Title: Distal membrane-arm assembly complex protein 2 (DMAC2) in Homo sapiens [Q9NW81]

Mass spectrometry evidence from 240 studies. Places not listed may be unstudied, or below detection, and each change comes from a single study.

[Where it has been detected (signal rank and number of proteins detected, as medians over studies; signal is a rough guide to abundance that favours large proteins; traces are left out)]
• IMR-90 cells [no. 1100 of 7500 (1 study)]
• induced hepatocytes [no. 1300 of 5900 (1 study)]
• BLM cells [no. 2100 of 7700 (1 study)]
• HEL cells [no. 2000 of 5500 (1 study)]
• iPSC-derived macrophages [no. 2800 of 9100 (1 study)]
• NCI-H1975 cells [no. 2700 of 7900 (1 study)]
• Flp-In T-REx 293 cells [no. 3000 of 8300 (1 study)]
• SK-MEL-147 cells [no. 3000 of 8000 (1 study)]
• LS180 cells [no. 3500 of 11000 (1 study)]
• 22Rv1 cells [no. 2700 of 5400 (2 studies, 1600 to 3800)]
• THP-1 macrophages [no. 2800 of 5500 (2 studies, 1900 to 3700)]
• BeWo b30 cells [no. 2400 of 4000 (1 study)]
• MM.1S cells [no. 3200 of 6900 (4 studies, 2400 to 3800)]
• KM12C cells [no. 3200 of 6800 (1 study)]
• A431 cells [no. 3400 of 8000 (2 studies, 2400 to 4500)]
• LPS141 cells [no. 3500 of 8200 (1 study)]
• kidney [no. 3100 of 6400 (1 study)]
• CD4+ CAR-T cells [no. 2800 of 5100 (1 study)]
• iPSC-derived cardiomyocytes [no. 4200 of 11000 (1 study)]
• 2-cell embryo [no. 3100 of 6100 (1 study)]
• N/TERT-1 keratinocytes [no. 3400 of 6900 (1 study)]
• MDA-MB-468 cells [no. 4300 of 11000 (1 study)]
• KM12SM cells [no. 3400 of 6700 (1 study)]
• left ventricle [no. 3400 of 6700 (2 studies, 2600 to 4200)]
• proximal tubular epithelial cells [no. 3300 of 6400 (1 study)]
• HEK293T cells (Homo sapiens with Severe acute respiratory syndrome coronavirus 2) [no. 3000 of 5200 (1 study)]
• iPSC-derived dopaminergic neurons [no. 3900 of 8800 (1 study)]
• CD4+ T cells [no. 3700 of 7700 (2 studies, 2800 to 4600)]
• temporal artery [no. 2700 of 4200 (1 study)]
• BE(2)-C cells [no. 3700 of 7400 (1 study)]
• renal proximal tubular epithelial cells [no. 3700 of 7500 (1 study)]
• KMS-34 cells [no. 2900 of 4700 (1 study)]
• renal proximal tubular epithelial cells (Homo sapiens with BK polyomavirus) [no. 3700 of 7500 (1 study)]
• BT-474 cells [no. 3900 of 7700 (2 studies, 3600 to 4100)]
• DAOY cells [no. 3700 of 7000 (1 study)]
• jejunal enterocytes [no. 3500 of 6200 (1 study)]
• PC-3 cells [no. 3900 of 7600 (3 studies, 2800 to 5800)]
• jejunal mucosa [no. 3600 of 6400 (1 study)]
• Jurkat cells [no. 3900 of 7500 (5 studies, 3200 to 5300)]
• MCF7 cells [no. 4000 of 7800 (7 studies, 2700 to 5400)]
• MIA PaCa-2 cells [no. 4300 of 8600 (1 study)]
• HCT116 cells [no. 3900 of 7300 (8 studies, middle half 3600 to 4400)]
• embryonic stem cells [no. 4200 of 8400 (2 studies, 3600 to 4900)]
• Huh7 cells [no. 4000 of 7600 (7 studies, 1500 to 5300)]
• U937 cells [no. 4000 of 7300 (1 study)]
• Burkitt lymphoma tumor [no. 3200 of 4900 (1 study)]
• H1299 cells [no. 4000 of 7500 (2 studies, 3000 to 5000)]
• SW480 cells [no. 4000 of 7400 (6 studies, 3000 to 6300)]
• KG-1a cells [no. 3600 of 6000 (1 study)]
• PANC-1 cells [no. 4300 of 8200 (2 studies, 4100 to 4400)]
• SUM159PT cells [no. 3500 of 5600 (2 studies, 3300 to 3800)]
• RKO cells [no. 4000 of 7100 (2 studies, 3200 to 4700)]
• SK-N-BE(2) cells [no. 4100 of 7600 (1 study)]
• Caco-2 cells [no. 3400 of 5200 (1 study)]
• A2780 cells [no. 4100 of 7300 (1 study)]
• T47D cells [no. 3600 of 5700 (4 studies, 2200 to 4400)]
• germinal vesicle oocytes [no. 3700 of 6000 (1 study)]
• THP-1 cells [no. 3900 of 6600 (2 studies, 3800 to 4000)]
• NCI-H2030 cells [no. 3800 of 6200 (1 study)]
• U2OS cells [no. 4300 of 7800 (4 studies, 3700 to 4600)]
• induced pluripotent stem cells [no. 4300 of 7900 (10 studies, middle half 3700 to 4700)]
• EBC-1 cells [no. 4100 of 7100 (1 study)]
• bone marrow plasma cells [no. 3800 of 5900 (1 study)]
• A549 cells (Homo sapiens with Simian adenovirus Y25 with Severe acute respiratory syndrome coronavirus 2) [no. 3900 of 6400 (1 study)]
• gastric cancer cell lines [no. 4200 of 7500 (1 study)]
• T-REx-293 cells [no. 4600 of 8900 (1 study)]
• SK-MEL-2 cells [no. 4000 of 6600 (1 study)]
• A549-ACE2 cells [no. 3900 of 6300 (1 study)]
• HepG2 cells [no. 4300 of 7700 (8 studies, middle half 3600 to 4600)]
• left atrium [no. 3600 of 5300 (1 study)]
• HT-1080 cells [no. 4500 of 8200 (3 studies, 3200 to 5200)]
• A549 cells [no. 4200 of 7100 (10 studies, middle half 3600 to 4800)]
• HEK293T cells [no. 4400 of 7800 (8 studies, middle half 3900 to 5400)]
• Panc 10.05 cells [no. 3700 of 5500 (1 study)]
• SH-SY5Y cells [no. 4600 of 8600 (8 studies, middle half 4100 to 4900)]
• RC-K8 cells [no. 4400 of 7800 (1 study)]
• OVCAR-3 cells [no. 4700 of 8700 (2 studies, 4000 to 5400)]
• right atrium [no. 3700 of 5300 (1 study)]
• KG-1 cells [no. 3900 of 6000 (1 study)]
• BT-20 cells [no. 4600 of 8100 (1 study)]
• urothelial cells (Homo sapiens with BK polyomavirus) [no. 4400 of 7500 (1 study)]
• K562 cells [no. 4200 of 6900 (6 studies, 3600 to 5100)]
• cancer cell lines [no. 4400 of 7300 (1 study)]
• neural progenitor cells [no. 4400 of 7300 (3 studies, 3600 to 4600)]
• HEK293 cells [no. 4500 of 7600 (12 studies, middle half 3600 to 5600)]
• MCF10A cells [no. 4400 of 7200 (3 studies, 4300 to 4700)]
• MAST109 cells [no. 4800 of 8700 (1 study)]
• Huh7 cells (Homo sapiens with SARS coronavirus) [no. 4100 of 6500 (1 study)]
• urothelial cells [no. 4500 of 7500 (1 study)]
• telencephalic organoids [no. 4000 of 5900 (1 study)]
• prostate cancer organoids [no. 4400 of 7100 (1 study)]
• SK-MEL-28 cells [no. 5400 of 11000 (1 study)]
• T-ALL cells [no. 4500 of 7500 (1 study)]
• embryoid bodies [no. 4500 of 7200 (1 study)]
• A549-ACE2 cells (Homo sapiens with Severe acute respiratory syndrome coronavirus 2) [no. 4200 of 6300 (1 study)]
• Hep3B2.1-7 cells [no. 4300 of 6600 (1 study)]
• SW620 cells [no. 4500 of 7300 (2 studies, 4200 to 4800)]
• SW1463 cells [no. 4900 of 8600 (1 study)]
• PEO1 cells [no. 4200 of 6300 (1 study)]
• HAP1 cells [no. 4600 of 7400 (6 studies, 3300 to 5600)]
• induced neurons [no. 4600 of 7600 (3 studies, 3400 to 5600)]
• jejunal enteroids [no. 4400 of 6700 (1 study)]
• OV231 cells [no. 4500 of 7200 (1 study)]
• A375 cells [no. 4800 of 8100 (3 studies, 4600 to 5100)]
• AML cells [no. 4400 of 6600 (1 study)]
• HUVEC-CS cells [no. 4100 of 5900 (1 study)]
• valve interstitial cells [no. 4700 of 7600 (1 study)]
• HT-29 cells [no. 5200 of 9400 (2 studies, 5000 to 5500)]
• Flp-In 293 cells [no. 4800 of 7700 (1 study)]
• MD55A3 cells [no. 4800 of 7700 (1 study)]
• OECM-1 cells [no. 4500 of 6700 (1 study)]
• KYSE-270 cells [no. 5000 of 8300 (1 study)]
• colorectal cancer organoids [no. 4400 of 6400 (1 study)]
• KCNR cells [no. 5200 of 8700 (1 study)]
• kidney tubular epithelial cells [no. 5300 of 9200 (1 study)]
• MDA-MB-231 cells [no. 5300 of 9300 (5 studies, 4200 to 6100)]
• microglia [no. 4700 of 7200 (1 study)]
• lymphoma cell lines [no. 5300 of 9100 (1 study)]
• prostate cancer cells [no. 5500 of 9600 (1 study)]
• LP-1 cells [no. 5100 of 8100 (1 study)]
• OVCAR-8 cells [no. 4600 of 6600 (1 study)]
• fibroblasts [no. 4900 of 7600 (1 study)]
• glioma stem cells [no. 4800 of 7000 (1 study)]
• Mast97 cells [no. 5400 of 8700 (1 study)]
• QBI-293 cells [no. 4800 of 7000 (1 study)]
• LNCaP cells [no. 5100 of 7800 (2 studies, 4400 to 5700)]
• SaOS-2 cells [no. 4800 of 7000 (1 study)]
• HFFF-TERT fibroblasts (Homo sapiens with human cytomegalovirus) [no. 5000 of 7300 (1 study)]
• SNU-C5 cells [no. 5300 of 8000 (1 study)]
• DLD-1 cells [no. 5800 of 9300 (2 studies, 5600 to 6100)]
• H441 cells [no. 5400 of 7700 (2 studies, 5300 to 5500)]
• SNU-C5 cells (Homo sapiens with Escherichia coli) [no. 5900 of 9100 (1 study)]
• SU.86.86 cells [no. 5500 of 7900 (1 study)]
• PSN1 cells [no. 5800 of 8900 (1 study)]
• colorectal tumor [no. 6200 of 10000 (1 study)]
• JJN-3 cells [no. 5700 of 8400 (1 study)]
• prefrontal cortex [no. 5800 of 8500 (1 study)]
• A549 cells (Homo sapiens with Influenza A virus) [no. 5800 of 8600 (1 study)]
• NCI-H929 cells [no. 5900 of 8500 (1 study)]
• Merkel cell carcinoma xenograft tumor (Homo sapiens with Mus musculus) [no. 6600 of 11000 (1 study)]
• glioblastoma cells [no. 5900 of 8700 (2 studies, 4900 to 7000)]
• HEK293 Flp-In cells [no. 5900 of 8400 (1 study)]
• trophectoderm-like cells [no. 6000 of 8600 (1 study)]
• D283 Med cells [no. 6400 of 9600 (1 study)]
• 1321N1 cells [no. 7500 of 11000 (1 study)]

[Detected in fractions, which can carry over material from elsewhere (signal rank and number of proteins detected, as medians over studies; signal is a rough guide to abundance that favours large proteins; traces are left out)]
• IMR-90 cells, soluble fraction [no. 310 of 7100 (1 study)]
• H1299 cells, nuclear inclusions [no. 440 of 3300 (1 study)]
• K562 cells, mitochondria [no. 740 of 3100 (1 study)]
• IMR-90 cells, insoluble fraction [no. 1600 of 7300 (1 study)]

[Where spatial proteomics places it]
• mitochondrion [U2OS cells, NCI-H1568 cells, NCI-H1975 cells, NCI-H2009 cells, NCI-H727 cells, Flp-In 293 cells, liver, HEK293 cells, SGBS adipocytes, THP-1 cells, A549 cells]

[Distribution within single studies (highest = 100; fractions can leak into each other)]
• T47D cells 100, SUM149PT cells 66, BT-20 cells 66, MCF7 cells 58, down to HCC38 cells 45
• Kasumi-9 cells 100, A3 cells 89, TALL-104 cells 73, KARPAS-45 cells 71, down to COG-LL-394h cells 28
• Hep3B cells 100, SNU-182 cells 98, HuH-1 cells 91, Huh7 cells 79, down to PH5CH hepatocytes 44
• BLM cells 100, NCI-H2030 cells 88, MCF7 cells 87, A431 cells 84, down to LPS141 cells 41
• Hep3B cells 100, SNU-182 cells 98, HuH-1 cells 91, Huh7 cells 80, down to PH5CM-LTb1 cells 15
• fractions of MDA-MB-231 cells: motile vesicles 100, blebbisomes 87, large extracellular vesicles 19

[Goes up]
• human ASC/TERT1 adipose-derived mesenchymal stem cells carrying a control shRNA vector | osteogenic induction for 14 days vs growth medium (day 0), control shRNA cells | 3-fold (n=3)
• primary B cells isolated from human peripheral blood and cultured | EBV infection (4 days) vs uninfected | 1.8-fold (n=3)
• primary B cells isolated from human peripheral blood and cultured | EBV infection (7 days) vs uninfected | 1.6-fold (n=3)
• primary B cells isolated from human peripheral blood and cultured | EBV infection (14 days) vs uninfected | 1.6-fold (n=3)
• primary B cells isolated from human peripheral blood and cultured | EBV infection (28 days) vs uninfected | 1.8-fold (n=3)
• human HCC827 lung adenocarcinoma cells | gefitinib-resistant HCC827/GR vs parental HCC827 | 1.6-fold (n=3)
• human HEK293 cells | MFN2-FLAG re-expression vs MFN2 knockout | 1.6-fold (n=5)
• mitochondria isolated from human HEK293T cells | CRISTA (SMIM26) knockout vs scramble control | 1.7-fold (n=4)
• human HEK293T cells | 10-fold excess cysteine vs complete medium (24 h) | 2.3-fold (n=4)
• human HMC3 microglial cells | Torin2 (24 h) vs DMSO | 1.6-fold (n=3)
• human induced pluripotent stem cells 201B7 vs human dermal fibroblasts HDF1388 in culture | iPSC 201B7 vs parental dermal fibroblasts | 2.9-fold (n=3)
• human iPSC-derived cardiomyocytes | day 60 vs day 5 of maturation, wild type | 16-fold (n=3)
• human OCI-Ly18 diffuse large B cell lymphoma cells | DOT1L inhibitor plus EZH2 inhibitor vs DMSO | 1.5-fold (n=4)
• in vitro differentiated human SGBS adipocytes | 10 µM TBBPA vs DMSO (4 days) | 1.9-fold (n=4)
• in vitro differentiated human SGBS adipocytes | 10 µM TCBPA vs DMSO (4 days) | 2.3-fold (n=4)
• in vitro differentiated human SGBS adipocytes | rosiglitazone vs DMSO (8 days) | 2.5-fold (n=3)
• in vitro differentiated human SGBS adipocytes | 10 µM TBBPS vs DMSO (8 days) | 1.6-fold (n=4); this study has 2 more such comparisons
• human SH-SY5Y neuroblastoma cells | FT671 vs DMSO, undifferentiated | quantified only in Undiff FT671 (n=3)
• human SH-SY5Y neuroblastoma cells | retinoic acid in 10% FBS for 6 days vs undifferentiated | 1.8-fold (n=3)
• human SH-SY5Y neuroblastoma cells | retinoic acid then retinoic acid plus TPA in 10% FBS for 6 days vs undifferentiated | 2-fold (n=3)
• human SH-SY5Y neuroblastoma cells | retinoic acid then retinoic acid plus TPA in 3% FBS for 6 days vs undifferentiated | 1.8-fold (n=3)
• human UM-Chor1 chordoma cells expressing Cas9 | TBXT-inhibiting DARPin D4 vs control DARPin E3_5, both with non-targeting sgRNA | 2.2-fold (n=3)

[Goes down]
• human 22Rv1 prostate cancer cells | PeS-9 (4 µM, 48 h) vs DMSO vehicle | 1.7-fold (n=3)
• BRAF-inhibitor-resistant human A375R melanoma cells selected with PLX4032 | CR-1-31-B (10 nM, 36 h) vs DMSO | 1.5-fold (n=4)
• patient-derived GNS166 glioma stem cells cultured as adherent neural stem cell cultures | 5 µM FRB44 vs untreated | 2.4-fold (n=4)
• human HCT-116 colon cancer cells | CB039 (24 h) vs DMSO | 1.9-fold (n=4)
• human HCT-116 colon cancer cells | CB093 (24 h) vs DMSO | 2-fold (n=4)
• mitochondria isolated from human HEK293 cells | GTPBP8 knockout vs wild type | 1.7-fold (n=3)
• human HEK293 cells | MFN2 knockout vs wild type | 1.5-fold (n=5)
• human HEK293T cells | chronic heat stress 39 °C for 1 day vs 37 °C, wild type | 2.3-fold (n=3)
• human HEK293T cells | chronic heat stress 39 °C for 4 days vs 37 °C, wild type | 1.8-fold (n=3)
• human HT-1080 fibrosarcoma cells | elesclomol with CuCl2 vs vehicle (DMSO) | 1.3-fold (n=3)
• human Huh7.5 hepatoma cells transduced with lentivirus | Zika virus infection vs mock, in empty-vector control cells | 2.4-fold (n=4)
• human Huh7.5 hepatoma cells transduced with lentivirus | dengue virus 2 infection vs mock, in empty-vector control cells | 1.9-fold (n=5)
• proliferative early-passage human IMR90 lung fibroblasts | serum starvation (0.01% FBS, 1 day) vs complete medium | 1.5-fold (n=3)
• human LNCaP cells | compound T (48 h) vs DMSO | 2.1-fold (n=3)
• human PC3 cells | compound T (48 h) vs DMSO | 2-fold (n=3)
• human RPE1 cells arrested in G1 with palbociclib | palbociclib alone (enlarged) vs palbociclib plus Torin1 for 6 days | 1.3-fold (n=3)
• in vitro differentiated human SGBS adipocytes | 10 µM TBBPA vs DMSO (8 days) | 1.5-fold (n=4)
• human SW620 colorectal adenocarcinoma cells | Pladienolide B (1.5 nM, 48 h) vs untreated | 1.3-fold (n=3)
• human U251 glioblastoma cells under continuous temozolomide treatment | temozolomide for 6 days vs untreated | 2-fold (n=5)
• chromatin fraction of human U2OS cells | H2O2 (20 min) vs untreated | 1.8-fold (n=4)

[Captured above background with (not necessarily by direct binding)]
• RIME pull-downs from human 42D enzalutamide-resistant prostate cancer cells | ARNTL pull-down vs IgG, enzalutamide-resistant 42D cells | quantified only in ARNTL 42D (n=4)
• anti-HA pull-downs from human A375 melanoma cells | HA-EDEM2 pull-down vs empty vector pull-down | 6.8-fold (n=3)
• anti-FLAG pull-downs from human BT-12 atypical teratoid rhabdoid tumor cells | 3xFLAG-AMBRA1 pull-down vs 3xFLAG alone, both with pevonedistat | 2-fold (n=5)
• anti-FLAG pull-downs from human BT-16 atypical teratoid rhabdoid tumor cells | 3xFLAG-AMBRA1 pull-down vs 3xFLAG alone, both with pevonedistat | 2.2-fold (n=5)
• anti-FLAG pull-downs from human CHLA-266 atypical teratoid rhabdoid tumor cells | 3xFLAG-AMBRA1 pull-down vs 3xFLAG alone, both with pevonedistat | 2.6-fold (n=5)
• streptavidin pull-downs of mitochondrial fractions from human cultured cells expressing TurboID (BF) fusions | NDUFA9 pull-down vs mitochondrial-targeted control, empty vector, DMSO | 5.9-fold (n=3)
• antibody-guided proximity-labeling pull-downs from human HEK293T cells | anti-SSBP1 antibody vs control IgG | quantified only in SSBP1 antibody (n=3)
• anti-FLAG pull-downs from human HEK293T cells | NDUFAB1-FLAG pull-down vs wild-type control pull-down | 5.9-fold (n=3)
• anti-His pull-downs from human HEK293T Flp-In T-REx cells after DSP cross-linking and digitonin lysis | AFG3L2-His pull-down vs cells without His-tagged bait | 3.4-fold (n=4)
• anti-His pull-downs from human HEK293T Flp-In T-REx cells after DSP cross-linking and digitonin lysis | AFG3L2 E408Q-His pull-down vs cells without His-tagged bait | 3.5-fold (n=4)
• RIME pull-downs from human LNCaP prostate cancer cells | ARNTL pull-down vs IgG, cells in FBS | quantified only in ARNTL FBS (n=4)
• RIME pull-downs from human LNCaP prostate cancer cells | ARNTL pull-down vs IgG, cells treated with enzalutamide for 48 h | quantified only in ARNTL enzalutamide (n=4)

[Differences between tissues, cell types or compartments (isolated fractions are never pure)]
• extracellular vesicles from human MDA-MB-231 breast cancer cells | MoVes vs small EVs | quantified only in MoVes (n=3)
• Homo sapiens | PC3 vs 22RV1 cells, both vehicle controls in full medium | 2.2-fold lower (n=2)

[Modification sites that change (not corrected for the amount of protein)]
• S253 phosphorylation (Q9NW81): human RPE-1 retinal pigment epithelial cells | DYRK1A(WT)-SFB overexpression vs parental | 2-fold higher (n=4)
• S253 phosphorylation (Q9NW81): human RPE-1 retinal pigment epithelial cells | kinase-dead DYRK1A(K188R)-SFB vs wild-type DYRK1A-SFB overexpression | 2.5-fold lower (n=4)